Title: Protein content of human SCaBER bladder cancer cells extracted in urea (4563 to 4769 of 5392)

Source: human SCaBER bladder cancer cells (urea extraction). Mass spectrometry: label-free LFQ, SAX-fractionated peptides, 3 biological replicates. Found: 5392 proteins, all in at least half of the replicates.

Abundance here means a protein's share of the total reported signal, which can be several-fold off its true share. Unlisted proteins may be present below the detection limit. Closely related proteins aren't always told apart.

4563. MACROD1, ADP-ribose glycohydrolase MACROD1 [Q9BQ69]; 3.8 ppm
4564. AURKA, Aurora kinase A [O14965]; 3.8 ppm
4565. FYCO1, FYVE and coiled-coil domain-containing protein 1 [Q9BQS8]; 3.8 ppm
4566. GSE1, Genetic suppressor element 1 [Q14687]; 3.8 ppm
4567. POLR2I, DNA-directed RNA polymerase II subunit RPB9 [P36954]; 3.8 ppm
4568. TTC38, Tetratricopeptide repeat protein 38 [Q5R3I4]; 3.8 ppm
4569. ATP6V0A2, V-type proton ATPase 116 kDa subunit a 2 [Q9Y487]; 3.8 ppm
4570. SARG, Specifically androgen-regulated gene protein [Q9BW04]; 3.8 ppm
4571. MTARC1, Mitochondrial amidoxime-reducing component 1 [Q5VT66]; 3.7 ppm
4572. EMC3, ER membrane protein complex subunit 3 [Q9P0I2]; 3.7 ppm
4573. ARK2N, Protein ARK2N [Q96B23]; 3.7 ppm
4574. RBM26, RNA-binding protein 26 [Q5T8P6]; 3.7 ppm
4575. SYF2, Pre-mRNA-splicing factor SYF2 [O95926]; 3.7 ppm
4576. CUTC, Copper homeostasis protein cutC homolog [Q9NTM9]; 3.7 ppm
4577. ATP5F1D, ATP synthase F(1) complex subunit delta, mitochondrial [P30049]; 3.7 ppm
4578. XPO6, Exportin-6 [Q96QU8]; 3.7 ppm
4579. CIZ1, Cip1-interacting zinc finger protein [Q9ULV3]; 3.7 ppm
4580. DOCK6, Dedicator of cytokinesis protein 6 [Q96HP0]; 3.7 ppm
4581. PDZD8, PDZ domain-containing protein 8 [Q8NEN9]; 3.7 ppm
4582. ALMS1, Centrosome-associated protein ALMS1 [Q8TCU4]; 3.7 ppm
4583. SPIRE1, Protein spire homolog 1 [Q08AE8]; 3.7 ppm
4584. ELP6, Elongator complex protein 6 [Q0PNE2]; 3.7 ppm
4585. RLF, Zinc finger protein Rlf [Q13129]; 3.7 ppm
4586. LRRFIP2, Leucine-rich repeat flightless-interacting protein 2 [Q9Y608]; 3.7 ppm
4587. TACC2, Transforming acidic coiled-coil-containing protein 2 [O95359]; 3.7 ppm
4588. MARCKS, Myristoylated alanine-rich C-kinase substrate [P29966]; 3.7 ppm
4589. C1orf50, Uncharacterized protein C1orf50 [Q9BV19]; 3.7 ppm
4590. USP40, Ubiquitin carboxyl-terminal hydrolase 40 [Q9NVE5]; 3.7 ppm
4591. GPSM2, G-protein-signaling modulator 2 [P81274]; 3.7 ppm
4592. BUD31, Protein BUD31 homolog [P41223]; 3.7 ppm
4593. PTPN3, Tyrosine-protein phosphatase non-receptor type 3 [P26045]; 3.6 ppm
4594. NOPCHAP1, NOP protein chaperone 1 [Q8N5I9]; 3.6 ppm
4595. ARG2, Arginase-2, mitochondrial [P78540]; 3.6 ppm
4596. CLTB, Clathrin light chain B [P09497]; 3.6 ppm
4597. SIN3B, Paired amphipathic helix protein Sin3b [O75182]; 3.6 ppm
4598. SH3BGRL, Adapter SH3BGRL [O75368]; 3.6 ppm
4599. HMGCL, Hydroxymethylglutaryl-CoA lyase, mitochondrial [P35914]; 3.6 ppm
4600. PPP2R2D, Serine/threonine-protein phosphatase 2A 55 kDa regulatory subunit B delta isoform [Q66LE6]; 3.6 ppm
4601. NUDT1, Oxidized purine nucleoside triphosphate hydrolase [P36639]; 3.6 ppm
4602. HOOK2, Protein Hook homolog 2 [Q96ED9]; 3.6 ppm
4603. MAP2K4, Dual specificity mitogen-activated protein kinase kinase 4 [P45985]; 3.6 ppm
4604. ST7, Suppressor of tumorigenicity 7 protein [Q9NRC1]; 3.6 ppm
4605. STAG1, Cohesin subunit SA-1 [Q8WVM7]; 3.6 ppm
4606. ANTKMT, Adenine nucleotide translocase lysine N-methyltransferase [Q9BQD7]; 3.6 ppm
4607. ABL1, Tyrosine-protein kinase ABL1 [P00519]; 3.6 ppm
4608. BSDC1, BSD domain-containing protein 1 [Q9NW68]; 3.6 ppm
4609. ZNF512B, Zinc finger protein 512B [Q96KM6]; 3.6 ppm
4610. PRMT6, Protein arginine N-methyltransferase 6 [Q96LA8]; 3.6 ppm
4611. NOC3L, Nucleolar complex protein 3 homolog [Q8WTT2]; 3.6 ppm
4612. PMS2, Mismatch repair endonuclease PMS2 [P54278]; 3.6 ppm
4613. PSIP1, PC4 and SFRS1-interacting protein [O75475]; 3.6 ppm
4614. MRPS34, Small ribosomal subunit protein mS34 [P82930]; 3.6 ppm
4615. CD2BP2, CD2 antigen cytoplasmic tail-binding protein 2 [O95400]; 3.6 ppm
4616. MMS22L, Protein MMS22-like [Q6ZRQ5]; 3.6 ppm
4617. IFFO2, Intermediate filament family orphan 2 [Q5TF58]; 3.6 ppm
4618. AK3, GTP:AMP phosphotransferase AK3, mitochondrial [Q9UIJ7]; 3.6 ppm
4619. PARS2, Probable proline--tRNA ligase, mitochondrial [Q7L3T8]; 3.6 ppm
4620. CGN, Cingulin [Q9P2M7]; 3.6 ppm
4621. STIL, SCL-interrupting locus protein [Q15468]; 3.5 ppm
4622. FAM136A, Protein FAM136A [Q96C01]; 3.5 ppm
4623. MID1IP1, Mid1-interacting protein 1 [Q9NPA3]; 3.5 ppm
4624. ISYNA1, Inositol-3-phosphate synthase 1 [Q9NPH2]; 3.5 ppm
4625. GSTT2B/GSTT2, Glutathione S-transferase theta-2B [P0CG30]; 3.5 ppm
4626. SMAD4, Mothers against decapentaplegic homolog 4 [Q13485]; 3.5 ppm
4627. USP18, Ubl carboxyl-terminal hydrolase 18 [Q9UMW8]; 3.5 ppm
4628. SMG9, Nonsense-mediated mRNA decay factor SMG9 [Q9H0W8]; 3.5 ppm
4629. SLC25A15, Mitochondrial ornithine transporter 1 [Q9Y619]; 3.5 ppm
4630. RNPC3, RNA-binding region-containing protein 3 [Q96LT9]; 3.5 ppm
4631. COL4A6, Collagen alpha-6(IV) chain [Q14031]; 3.5 ppm
4632. HECTD3, E3 ubiquitin-protein ligase HECTD3 [Q5T447]; 3.5 ppm
4633. DHX58, ATP-dependent RNA helicase DHX58 [Q96C10]; 3.5 ppm
4634. SULT1A4/SULT1A3/SULT1A1, Sulfotransferase 1A4 [P0DMN0]; 3.5 ppm
4635. SPAST, Spastin [Q9UBP0]; 3.5 ppm
4636. EPN3, Epsin-3 [Q9H201]; 3.5 ppm
4637. FASTKD1, FAST kinase domain-containing protein 1, mitochondrial [Q53R41]; 3.5 ppm
4638. CEMIP2, Cell surface hyaluronidase CEMIP2 [Q9UHN6]; 3.5 ppm
4639. PIK3C2B, Phosphatidylinositol 4-phosphate 3-kinase C2 domain-containing subunit beta [O00750]; 3.5 ppm
4640. PEX14, Peroxisomal membrane protein PEX14 [O75381]; 3.5 ppm
4641. FOSL1, Fos-related antigen 1 [P15407]; 3.5 ppm
4642. MRPS10, Small ribosomal subunit protein uS10m [P82664]; 3.5 ppm
4643. PTPN6, Tyrosine-protein phosphatase non-receptor type 6 [P29350]; 3.5 ppm
4644. CHMP2A, Charged multivesicular body protein 2a [O43633]; 3.4 ppm
4645. GALM, Galactose mutarotase [Q96C23]; 3.4 ppm
4646. FN3KRP, Ketosamine-3-kinase [Q9HA64]; 3.4 ppm
4647. MED10, Mediator of RNA polymerase II transcription subunit 10 [Q9BTT4]; 3.4 ppm
4648. CDKN2AIP, CDKN2A-interacting protein [Q9NXV6]; 3.4 ppm
4649. ALS2, Alsin [Q96Q42]; 3.4 ppm
4650. LRRK1, Leucine-rich repeat serine/threonine-protein kinase 1 [Q38SD2]; 3.4 ppm
4651. DGCR8, Microprocessor complex subunit DGCR8 [Q8WYQ5]; 3.4 ppm
4652. PHF12, PHD finger protein 12 [Q96QT6]; 3.4 ppm
4653. DFFB, DNA fragmentation factor subunit beta [O76075]; 3.4 ppm
4654. SMUG1, Single-strand selective monofunctional uracil DNA glycosylase [Q53HV7]; 3.4 ppm
4655. USP13, Ubiquitin carboxyl-terminal hydrolase 13 [Q92995]; 3.4 ppm
4656. TMEM70, Transmembrane protein 70, mitochondrial [Q9BUB7]; 3.4 ppm
4657. TDP1, Tyrosyl-DNA phosphodiesterase 1 [Q9NUW8]; 3.4 ppm
4658. SNW1, SNW domain-containing protein 1 [Q13573]; 3.4 ppm
4659. RIOK2, Serine/threonine-protein kinase RIO2 [Q9BVS4]; 3.4 ppm
4660. MTHFSD, Methenyltetrahydrofolate synthase domain-containing protein [Q2M296]; 3.4 ppm
4661. MTERF1, Transcription termination factor 1, mitochondrial [Q99551]; 3.4 ppm
4662. HERC6, Probable E3 ubiquitin-protein ligase HERC6 [Q8IVU3]; 3.4 ppm
4663. PTP4A2, Protein tyrosine phosphatase type IVA 2 [Q12974]; 3.4 ppm
4664. SARNP, SAP domain-containing ribonucleoprotein [P82979]; 3.4 ppm
4665. RDH14, Retinol dehydrogenase 14 [Q9HBH5]; 3.4 ppm
4666. CHMP4A, Charged multivesicular body protein 4a [Q9BY43]; 3.4 ppm
4667. TIMELESS, Protein timeless homolog [Q9UNS1]; 3.4 ppm
4668. PABIR2, PABIR family member 2 [Q7Z309]; 3.4 ppm
4669. PPWD1, Peptidylprolyl isomerase domain and WD repeat-containing protein 1 [Q96BP3]; 3.4 ppm
4670. DYNLT3, Dynein light chain Tctex-type 3 [P51808]; 3.3 ppm
4671. PGAP1, GPI inositol-deacylase [Q75T13]; 3.3 ppm
4672. RSRC1, Serine/Arginine-related protein 53 [Q96IZ7]; 3.3 ppm
4673. STX16, Syntaxin-16 [O14662]; 3.3 ppm
4674. OSMR, Oncostatin-M-specific receptor subunit beta [Q99650]; 3.3 ppm
4675. TXNDC11, Thioredoxin domain-containing protein 11 [Q6PKC3]; 3.3 ppm
4676. NUDT16L1, Tudor-interacting repair regulator protein [Q9BRJ7]; 3.3 ppm
4677. PCDHGA9/PCDHGA11/PCDHGB5/…, Protocadherin gamma-A9 [Q9Y5G4]; 3.3 ppm
4678. HLA-F, HLA class I histocompatibility antigen, alpha chain F [P30511]; 3.3 ppm
4679. CREB1, Cyclic AMP-responsive element-binding protein 1 [P16220]; 3.3 ppm
4680. FGD4, FYVE, RhoGEF and PH domain-containing protein 4 [Q96M96]; 3.3 ppm
4681. ZNF280D, Zinc finger protein 280D [Q6N043]; 3.3 ppm
4682. RERE, Arginine-glutamic acid dipeptide repeats protein [Q9P2R6]; 3.3 ppm
4683. DAPK3, Death-associated protein kinase 3 [O43293]; 3.3 ppm
4684. ZBTB7A, Zinc finger and BTB domain-containing protein 7A [O95365]; 3.3 ppm
4685. C2orf49, Ashwin [Q9BVC5]; 3.3 ppm
4686. TLR2, Toll-like receptor 2 [O60603]; 3.3 ppm
4687. CALHM2, Calcium homeostasis modulator protein 2 [Q9HA72]; 3.3 ppm
4688. BLOC1S6, Biogenesis of lysosome-related organelles complex 1 subunit 6 [Q9UL45]; 3.3 ppm
4689. MTMR1, Phosphatidylinositol-3-phosphate phosphatase MTMR1 [Q13613]; 3.3 ppm
4690. SUGP1, SURP and G-patch domain-containing protein 1 [Q8IWZ8]; 3.2 ppm
4691. KCTD15, BTB/POZ domain-containing protein KCTD15 [Q96SI1]; 3.2 ppm
4692. RASA2, Ras GTPase-activating protein 2 [Q15283]; 3.2 ppm
4693. F8A1, 40-kDa huntingtin-associated protein [P23610]; 3.2 ppm
4694. ING5/ING4, Inhibitor of growth protein 5 [Q8WYH8]; 3.2 ppm
4695. PLCG2, 1-phosphatidylinositol 4,5-bisphosphate phosphodiesterase gamma-2 [P16885]; 3.2 ppm
4696. TOR2A, Torsin-2A [Q5JU69]; 3.2 ppm
4697. RMC1, Regulator of MON1-CCZ1 complex [Q96DM3]; 3.2 ppm
4698. PPCDC, Phosphopantothenoylcysteine decarboxylase [Q96CD2]; 3.2 ppm
4699. PFKFB3, 6-phosphofructo-2-kinase/fructose-2,6-bisphosphatase 3 [Q16875]; 3.2 ppm
4700. GOLGA2, Golgin subfamily A member 2 [Q08379]; 3.2 ppm
4701. CDC42EP4, Cdc42 effector protein 4 [Q9H3Q1]; 3.2 ppm
4702. VAV3, Guanine nucleotide exchange factor VAV3 [Q9UKW4]; 3.2 ppm
4703. VPS36, Vacuolar protein-sorting-associated protein 36 [Q86VN1]; 3.2 ppm
4704. SCARB1, Scavenger receptor class B member 1 [Q8WTV0]; 3.2 ppm
4705. SPICE1, Spindle and centriole-associated protein 1 [Q8N0Z3]; 3.2 ppm
4706. EIF1AD, Probable RNA-binding protein EIF1AD [Q8N9N8]; 3.2 ppm
4707. MTFMT, Methionyl-tRNA formyltransferase, mitochondrial [Q96DP5]; 3.2 ppm
4708. CSF1, Macrophage colony-stimulating factor 1 [P09603]; 3.2 ppm
4709. EEF1AKMT1, EEF1A lysine methyltransferase 1 [Q8WVE0]; 3.2 ppm
4710. SH3RF2, E3 ubiquitin-protein ligase SH3RF2 [Q8TEC5]; 3.2 ppm
4711. IFT22, Intraflagellar transport protein 22 homolog [Q9H7X7]; 3.2 ppm
4712. IRAK4, Interleukin-1 receptor-associated kinase 4 [Q9NWZ3]; 3.2 ppm
4713. GTF2E1, General transcription factor IIE subunit 1 [P29083]; 3.2 ppm
4714. PLD3, 5'-3' exonuclease PLD3 [Q8IV08]; 3.2 ppm
4715. GORASP1, Golgi reassembly-stacking protein 1 [Q9BQQ3]; 3.2 ppm
4716. FOXP4, Forkhead box protein P4 [Q8IVH2]; 3.2 ppm
4717. FBXL12, F-box/LRR-repeat protein 12 [Q9NXK8]; 3.2 ppm
4718. RAB13, Ras-related protein Rab-13 [P51153]; 3.2 ppm
4719. PCMTD1, Protein-L-isoaspartate O-methyltransferase domain-containing protein 1 [Q96MG8]; 3.1 ppm
4720. ENSA, Alpha-endosulfine [O43768]; 3.1 ppm
4721. PHLDA1, Pleckstrin homology-like domain family A member 1 [Q8WV24]; 3.1 ppm
4722. TOR4A, Torsin-4A [Q9NXH8]; 3.1 ppm
4723. KDM6A, Lysine-specific demethylase 6A [O15550]; 3.1 ppm
4724. ITFG2, KICSTOR complex protein ITFG2 [Q969R8]; 3.1 ppm
4725. SRSF6, Serine/arginine-rich splicing factor 6 [Q13247]; 3.1 ppm
4726. TSC22D4, TSC22 domain family protein 4 [Q9Y3Q8]; 3.1 ppm
4727. ARHGEF10L, Rho guanine nucleotide exchange factor 10-like protein [Q9HCE6]; 3.1 ppm
4728. GPAA1, GPI-anchor transamidase component GPAA1 [O43292]; 3.1 ppm
4729. PCM1, Pericentriolar material 1 protein [Q15154]; 3.1 ppm
4730. KCTD21, BTB/POZ domain-containing protein KCTD21 [Q4G0X4]; 3.1 ppm
4731. FNIP1, Folliculin-interacting protein 1 [Q8TF40]; 3.1 ppm
4732. KRT10, Keratin, type I cytoskeletal 10 [P13645]; 3.1 ppm
4733. MED11, Mediator of RNA polymerase II transcription subunit 11 [Q9P086]; 3.1 ppm
4734. STOML1, Stomatin-like protein 1 [Q9UBI4]; 3.1 ppm
4735. CDKN2C, Cyclin-dependent kinase 4 inhibitor C [P42773]; 3.1 ppm
4736. VAMP3/VAMP2, Vesicle-associated membrane protein 3 [Q15836]; 3.1 ppm
4737. GAN, Gigaxonin [Q9H2C0]; 3.1 ppm
4738. METTL26, Methyltransferase-like 26 [Q96S19]; 3.1 ppm
4739. MTCL2, Microtubule cross-linking factor 2 [O94964]; 3 ppm
4740. TRAPPC14, Trafficking protein particle complex subunit 14 [Q8WVR3]; 3 ppm
4741. FBRS, Probable fibrosin-1 [Q9HAH7]; 3 ppm
4742. CISD1, CDGSH iron-sulfur domain-containing protein 1 [Q9NZ45]; 3 ppm
4743. MARK3, MAP/microtubule affinity-regulating kinase 3 [P27448]; 3 ppm
4744. MTIF2, Translation initiation factor IF-2, mitochondrial [P46199]; 3 ppm
4745. ZMYM4, Zinc finger MYM-type protein 4 [Q5VZL5]; 3 ppm
4746. PRKAG2, 5'-AMP-activated protein kinase subunit gamma-2 [Q9UGJ0]; 3 ppm
4747. QSOX1, Sulfhydryl oxidase 1 [O00391]; 3 ppm
4748. WSB1, WD repeat and SOCS box-containing protein 1 [Q9Y6I7]; 3 ppm
4749. MGAT2, Alpha-1,6-mannosyl-glycoprotein 2-beta-N-acetylglucosaminyltransferase [Q10469]; 3 ppm
4750. PLSCR1, Phospholipid scramblase 1 [O15162]; 3 ppm
4751. ZNF644, Zinc finger protein 644 [Q9H582]; 3 ppm
4752. NUP58, Nucleoporin p58/p45 [Q9BVL2]; 3 ppm
4753. NOCT, Nocturnin [Q9UK39]; 3 ppm
4754. TBC1D2B, TBC1 domain family member 2B [Q9UPU7]; 3 ppm
4755. INO80C, INO80 complex subunit C [Q6PI98]; 3 ppm
4756. RAD17, Cell cycle checkpoint protein RAD17 [O75943]; 3 ppm
4757. PMM1, Phosphomannomutase 1 [Q92871]; 3 ppm
4758. LARP1B, La-related protein 1B [Q659C4]; 3 ppm
4759. TAF5, Transcription initiation factor TFIID subunit 5 [Q15542]; 3 ppm
4760. BCAP31, B-cell receptor-associated protein 31 [P51572]; 3 ppm
4761. TRAF6, TNF receptor-associated factor 6 [Q9Y4K3]; 3 ppm
4762. PNPLA4, Patatin-like phospholipase domain-containing protein 4 [P41247]; 3 ppm
4763. SLC30A7, Zinc transporter 7 [Q8NEW0]; 3 ppm
4764. FUCA2, Plasma alpha-L-fucosidase [Q9BTY2]; 3 ppm
4765. PKNOX1, Homeobox protein PKNOX1 [P55347]; 3 ppm
4766. GRAMD2B, GRAM domain-containing protein 2B [Q96HH9]; 3 ppm
4767. ELOA, Elongin-A [Q14241]; 3 ppm
4768. TSEN54, tRNA-splicing endonuclease subunit Sen54 [Q7Z6J9]; 2.9 ppm
4769. HOOK3, Protein Hook homolog 3 [Q86VS8]; 2.9 ppm